BT_2494 – ABC transporter, ATP-binding protein, Bacteroides thetaiotaomicron

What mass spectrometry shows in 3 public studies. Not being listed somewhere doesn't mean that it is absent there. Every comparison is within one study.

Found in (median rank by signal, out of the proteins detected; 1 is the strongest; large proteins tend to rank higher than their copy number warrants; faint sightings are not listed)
cultured cells (Bacteroides thetaiotaomicron with Agathobacter rectalis) [no. 850 of 2000 (1 study)]
cultured cells [no. 1100 of 2000 (3 studies, 730 to 1500)]

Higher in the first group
soy protein vs glucose as sole carbon source — Bacteroides thetaiotaomicron VPI-5482 cultures in minimal medium — 1.9× (n=3)

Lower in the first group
BT1221 (G6PDH) deletion vs wild type — whole cells of Bacteroides thetaiotaomicron VPI-5482 — 1.7× (n=6)
rokA (glucokinase) deletion vs wild type — whole cells of Bacteroides thetaiotaomicron VPI-5482 — 1.6× (n=5)